**gly-10 Putative polypeptide N-acetylgalactosaminyltransferase 10 in Caenorhabditis elegans**

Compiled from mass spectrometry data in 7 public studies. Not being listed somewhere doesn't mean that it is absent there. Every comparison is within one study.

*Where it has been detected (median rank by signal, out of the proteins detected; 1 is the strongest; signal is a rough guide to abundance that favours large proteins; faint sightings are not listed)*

* young adult; rank 2500 of 4900 (1 study)
* L4 larva; rank 3100 of 6000 (1 study)
* whole organism; rank 3000 of 5300 (1 study)
* whole body; rank 3100 of 5300 (2 studies, 2600 to 3600)

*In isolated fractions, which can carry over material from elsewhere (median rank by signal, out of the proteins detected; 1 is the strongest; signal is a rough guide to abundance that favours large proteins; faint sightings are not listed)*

* L4 larva, mitochondria; rank 1600 of 5900 (1 study)

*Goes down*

* UV-B (60 mJ/cm2, 6 h) vs mock treatment, in whole L1 larvae of Caenorhabditis elegans (wild type N2): 1.7-fold (n=5)
* UV-B (60 mJ/cm2, 6 h) vs mock treatment, in whole L1 larvae of Caenorhabditis elegans lin-52(n771) mutants: 1.6-fold (n=5)
* day 5 vs day 1 of adulthood, wild type, in whole adult C. elegans worms: 2.1-fold (n=4)
* ncl-1 RNAi vs control RNAi at adult day 12, in whole adult Caenorhabditis elegans worms fed E. coli HT115: 1.6-fold (n=5)